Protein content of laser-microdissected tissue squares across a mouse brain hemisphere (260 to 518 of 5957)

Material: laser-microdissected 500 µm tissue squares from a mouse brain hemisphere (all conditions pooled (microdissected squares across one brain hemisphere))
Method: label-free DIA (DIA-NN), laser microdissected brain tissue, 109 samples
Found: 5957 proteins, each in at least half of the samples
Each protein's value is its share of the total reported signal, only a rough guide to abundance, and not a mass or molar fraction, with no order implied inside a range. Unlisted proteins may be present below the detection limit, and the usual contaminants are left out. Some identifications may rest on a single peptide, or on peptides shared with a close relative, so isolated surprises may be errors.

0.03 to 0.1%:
gene	description
Aak1	AP2-associated protein kinase 1
Aars1	Alanine--tRNA ligase, cytoplasmic
Acat1	Acetyl-CoA acetyltransferase, mitochondrial
Acly	ATP-citrate synthase
Acta2	Actin, aortic smooth muscle
Actr2	Actin-related protein 2
Actr3	Actin-related protein 3
Adam22	Disintegrin and metalloproteinase domain-containing protein 22
Add1	Alpha-adducin
Add2	Beta-adducin
Akr1a1	Aldo-keto reductase family 1 member A1
Aldh1l1	Cytosolic 10-formyltetrahydrofolate dehydrogenase
Aldh2	Aldehyde dehydrogenase, mitochondrial
Aldh5a1	Succinate-semialdehyde dehydrogenase, mitochondrial
Aldh6a1	Methylmalonate-semialdehyde/malonate-semialdehyde dehydrogenase [acylating], mitochondrial
Aldh7a1	Alpha-aminoadipic semialdehyde dehydrogenase
Amph	Amphiphysin
Ank2	Ankyrin-2
Anks1b	Ankyrin repeat and sterile alpha motif domain-containing protein 1B
Anxa5	Annexin A5
Apoe	Apolipoprotein E
Apoo	MICOS complex subunit Mic26
Arhgap1	Rho GTPase-activating protein 1
Arpc3	Actin-related protein 2/3 complex subunit 3
Arpc4	Actin-related protein 2/3 complex subunit 4
Arpc5l	Actin-related protein 2/3 complex subunit 5-like protein
Asrgl1	Isoaspartyl peptidase/L-asparaginase
Atp1b2	Sodium/potassium-transporting ATPase subunit beta-2
Atp1b3	Sodium/potassium-transporting ATPase subunit beta-3
Atp5f1c	ATP synthase F(1) complex subunit gamma, mitochondrial
Atp5me	ATP synthase F(0) complex subunit e, mitochondrial
Atp5pf	ATP synthase peripheral stalk subunit F6, mitochondrial
Atp6v0d1	V-type proton ATPase subunit d 1
Atp6v1f	V-type proton ATPase subunit F
Baiap2	BAR/IMD domain-containing adapter protein 2
Bcan	Brevican core protein
Ca2	Carbonic anhydrase 2
Cadm1	Cell adhesion molecule 1
Cadm2	Cell adhesion molecule 2
Cadps	Calcium-dependent secretion activator 1
Calb1	Calbindin
Calb2	Calretinin
Camk2d	Calcium/calmodulin-dependent protein kinase type II subunit delta
Camk2g	Calcium/calmodulin-dependent protein kinase type II subunit gamma
Cand1	Cullin-associated NEDD8-dissociated protein 1
Canx	Calnexin
Cap1	Adenylyl cyclase-associated protein 1
Cap2	Adenylyl cyclase-associated protein 2
Capza2	F-actin-capping protein subunit alpha-2
Capzb	F-actin-capping protein subunit beta
Cct2	T-complex protein 1 subunit beta
Cct3	T-complex protein 1 subunit gamma
Cct7	T-complex protein 1 subunit eta
Cct8	T-complex protein 1 subunit theta
Cdc42	Cell division control protein 42 homolog
Cds2	Phosphatidate cytidylyltransferase 2
Cntnap1	Contactin-associated protein 1
Coro1a	Coronin-1A
Cotl1	Coactosin-like protein
Cplx1	Complexin-1
Cpne2	Copine-2
Crym	Ketimine reductase mu-crystallin
Ctnna2	Catenin alpha-2
Ctnnd2	Catenin delta-2
Cuta	Protein CutA
Cyc1	Cytochrome c1, heme protein, mitochondrial
Cycs	Cytochrome c, somatic
Cyfip2	Cytoplasmic FMR1-interacting protein 2
Cyrib	CYFIP-related Rac1 interactor B
Cyth2	Cytohesin-2
Dclk1	Serine/threonine-protein kinase DCLK1
Dctn1	Dynactin subunit 1
Dctn2	Dynactin subunit 2
Ddt	D-dopachrome decarboxylase
Ddx39b	Spliceosome RNA helicase Ddx39b
Ddx6	Probable ATP-dependent RNA helicase DDX6
Dld	Dihydrolipoyl dehydrogenase, mitochondrial
Dlg2	Disks large homolog 2
Dlg4	Disks large homolog 4
Dlst	Dihydrolipoyllysine-residue succinyltransferase component of 2-oxoglutarate dehydrogenase complex, mitochondrial
Dmxl2	DmX-like protein 2
Dnpep	Aspartyl aminopeptidase
Dpp10	Inactive dipeptidyl peptidase 10
Dpp6	A-type potassium channel modulatory protein DPP6
Eef1a1	Elongation factor 1-alpha 1
Epb41l1	Band 4.1-like protein 1
Epb41l2	Band 4.1-like protein 2
Etfa	Electron transfer flavoprotein subunit alpha, mitochondrial
Fabp5	Fatty acid-binding protein 5
Fkbp1a	Peptidyl-prolyl cis-trans isomerase FKBP1A
Fscn1	Fascin
Gabrg2	Gamma-aminobutyric acid receptor subunit gamma-2
Get3	ATPase GET3
Glo1	Lactoylglutathione lyase
Glod4	Glyoxalase domain-containing protein 4
Gls	Glutaminase kidney isoform, mitochondrial
Glul	Glutamine synthetase
Gmfb	Glia maturation factor beta
Gnai2	Guanine nucleotide-binding protein G(i) subunit alpha-2
Gnaq	Guanine nucleotide-binding protein G(q) subunit alpha
Gnaz	Guanine nucleotide-binding protein G(z) subunit alpha
Gnb1	Guanine nucleotide-binding protein G(I)/G(S)/G(T) subunit beta-1
Gpd1	Glycerol-3-phosphate dehydrogenase [NAD(+)], cytoplasmic
Gpm6b	Neuronal membrane glycoprotein M6-b
Grm3	Metabotropic glutamate receptor 3
Gstm5	Glutathione S-transferase Mu 5
Gstp1	Glutathione S-transferase P 1
H1-2	Histone H1.2
H3-5/H3c1/H3c2/…	Histone H3.3C
Hadha	Trifunctional enzyme subunit alpha, mitochondrial
Hdhd2	Haloacid dehalogenase-like hydrolase domain-containing protein 2
Hepacam	Hepatic and glial cell adhesion molecule
Hint1	Adenosine 5'-monophosphoramidase HINT1
Hnrnpa3	Heterogeneous nuclear ribonucleoprotein A3
Hnrnpd	Heterogeneous nuclear ribonucleoprotein D0
Hnrnpf	Heterogeneous nuclear ribonucleoprotein F
Hnrnpm	Heterogeneous nuclear ribonucleoprotein M
Hpcal1	Hippocalcin-like protein 1
Hprt1	Hypoxanthine-guanine phosphoribosyltransferase
Idh2	Isocitrate dehydrogenase [NADP], mitochondrial
Idh3g	Isocitrate dehydrogenase [NAD] subunit gamma 1, mitochondrial
Igsf8	Immunoglobulin superfamily member 8
Immt	MICOS complex subunit Mic60
Itpka	Inositol-trisphosphate 3-kinase A
Kcnq2	Potassium voltage-gated channel subfamily KQT member 2
Kctd12	BTB/POZ domain-containing protein KCTD12
Kpnb1	Importin subunit beta-1
Lancl2	LanC-like protein 2
Lasp1	LIM and SH3 domain protein 1
Lonp1	Lon protease homolog, mitochondrial
Lrpprc	Leucine-rich PPR motif-containing protein, mitochondrial
Lsamp	Limbic system-associated membrane protein
Macroh2a1	Core histone macro-H2A.1
Mag	Myelin-associated glycoprotein
Mal2	Protein MAL2
Maoa	Amine oxidase [flavin-containing] A
Map1b	Microtubule-associated protein 1B
Map1lc3a	Microtubule-associated protein 1 light chain 3 alpha
Map2	Microtubule-associated protein 2
Mapk1	Mitogen-activated protein kinase 1
Mapre3	Microtubule-associated protein RP/EB family member 3
Mapt	Microtubule-associated protein tau
Matr3	Matrin-3
Mpc2	Mitochondrial pyruvate carrier 2
Myo5a	Unconventional myosin-Va
Napa	Alpha-soluble NSF attachment protein
Napg	Gamma-soluble NSF attachment protein
Nars1	Asparagine--tRNA ligase, cytoplasmic
Ncald	Neurocalcin-delta
Nceh1	Neutral cholesterol ester hydrolase 1
Nckap1	Nck-associated protein 1
Ndufa10	NADH dehydrogenase [ubiquinone] 1 alpha subcomplex subunit 10, mitochondrial
Ndufa11	NADH dehydrogenase [ubiquinone] 1 alpha subcomplex subunit 11
Ndufb5	NADH dehydrogenase [ubiquinone] 1 beta subcomplex subunit 5, mitochondrial
Ndufb7	NADH dehydrogenase [ubiquinone] 1 beta subcomplex subunit 7
Ndufs7	NADH dehydrogenase [ubiquinone] iron-sulfur protein 7, mitochondrial
Necap1	Adaptin ear-binding coat-associated protein 1
Nfasc	Neurofascin
Nipsnap1	Protein NipSnap homolog 1
Npepps	Puromycin-sensitive aminopeptidase
Nptx1	Neuronal pentraxin-1
Nptxr	Neuronal pentraxin receptor
Ntm	Neurotrimin
Ogdhl	Oxoglutarate dehydrogenase (succinyl-transferring)
Omg	Oligodendrocyte-myelin glycoprotein
Oxct1	Succinyl-CoA:3-ketoacid coenzyme A transferase 1, mitochondrial
Oxr1	Oxidation resistance protein 1
Palm	Paralemmin-1
Pde1b	Dual specificity calcium/calmodulin-dependent 3',5'-cyclic nucleotide phosphodiesterase 1B
Pdia3	Protein disulfide-isomerase A3
Pdxk	Pyridoxal kinase
Pdxp	Chronophin
Pfn2	Profilin-2
Pgm2l1	Glucose 1,6-bisphosphate synthase
Phb1	Prohibitin 1
Phgdh	D-3-phosphoglycerate dehydrogenase
Plcb1	1-phosphatidylinositol 4,5-bisphosphate phosphodiesterase beta-1
Pls3	Plastin-3
Ppid	Peptidyl-prolyl cis-trans isomerase D
Ppm1e	Protein phosphatase 1E
Ppme1	Protein phosphatase methylesterase 1
Ppp1r9b	Neurabin-2
Ppp2r2a	Serine/threonine-protein phosphatase 2A 55 kDa regulatory subunit B alpha isoform
Ppp2r5d	Serine/threonine-protein phosphatase 2A 56 kDa regulatory subunit
Prdx1	Peroxiredoxin-1
Prdx3	Thioredoxin-dependent peroxide reductase, mitochondrial
Prkcg	Protein kinase C gamma type
Psmb2	Proteasome subunit beta type-2
Psmc3	26S proteasome regulatory subunit 6A
Ptpa	Serine/threonine-protein phosphatase 2A activator
Rab2a	Ras-related protein Rab-2A
Rab35	Ras-related protein Rab-35
Rab3b	Ras-related protein Rab-3B
Rab3c	Ras-related protein Rab-3C
Rab5b	Ras-related protein Rab-5B
Rab5c	Ras-related protein Rab-5C
Rab6a	Ras-related protein Rab-6A
Rala	Ras-related protein Ral-A
Ran	GTP-binding nuclear protein Ran
Rap1gds1	Rap1 GTPase-GDP dissociation stimulator 1
Rasal1	RasGAP-activating-like protein 1
Rgs7	Regulator of G-protein signaling 7
Rph3a	Rabphilin-3A
Rpl27a	Large ribosomal subunit protein uL15
Rpl31	Large ribosomal subunit protein eL31
Rpl6	Large ribosomal subunit protein eL6
Rpl7	Large ribosomal subunit protein uL30
Rplp0	Large ribosomal subunit protein uL10
Rplp1	Large ribosomal subunit protein P1
Rps13	Small ribosomal subunit protein uS15
Rps18	Small ribosomal subunit protein uS13
Rps3	Small ribosomal subunit protein uS3
Rps4x	Small ribosomal subunit protein eS4
Rps7	Small ribosomal subunit protein eS7
Rtn4	Reticulon-4
Rufy3	Protein RUFY3
S100b	Protein S100-B
Sdha	Succinate dehydrogenase [ubiquinone] flavoprotein subunit, mitochondrial
Septin3	Neuronal-specific septin-3
Septin6	Septin-6
Septin8	Septin-8
Sfxn3	Sideroflexin-3
Sgip1	SH3-containing GRB2-like protein 3-interacting protein 1
Sirpa	Tyrosine-protein phosphatase non-receptor type substrate 1
Sirt2	NAD-dependent protein deacetylase sirtuin-2
Slc12a5	Solute carrier family 12 member 5
Slc1a4	Neutral amino acid transporter A
Slc2a1	Solute carrier family 2, facilitated glucose transporter member 1
Slc2a3	Solute carrier family 2, facilitated glucose transporter member 3
Slc4a4	Anion exchange protein
Snap47	Synaptosomal-associated protein 47
Snrpd3	Small nuclear ribonucleoprotein Sm D3
Snrpe	Small nuclear ribonucleoprotein E
Sptbn2	Spectrin beta chain
Srr	Serine racemase
Syngap1	Ras/Rap GTPase-activating protein SynGAP
Syngr3	Synaptogyrin-3
Synpo	Synaptopodin
Syt5	Synaptotagmin-5
Tmod2	Tropomodulin-2
Tollip	Toll-interacting protein
Tom1l2	TOM1-like protein 2
Tomm22	Mitochondrial import receptor subunit TOM22 homolog
Tomm70	Mitochondrial import receptor subunit TOM70
Tpm3	Tropomyosin alpha-3 chain
Tst	Thiosulfate sulfurtransferase
Ube2v2	Ubiquitin-conjugating enzyme E2 variant 2
Uchl1	Ubiquitin carboxyl-terminal hydrolase isozyme L1
Uchl3	Ubiquitin carboxyl-terminal hydrolase isozyme L3
Uqcr10	Cytochrome b-c1 complex subunit 9
Uqcrh	Cytochrome b-c1 complex subunit 6, mitochondrial
Vim	Vimentin
Vps35	Vacuolar protein sorting-associated protein 35
Wdr1	WD repeat-containing protein 1
Wdr37	WD repeat-containing protein 37
Wfs1	Wolframin
Yars	Tyrosine--tRNA ligase
Ywhah	14-3-3 protein eta
Ywhaq	14-3-3 protein theta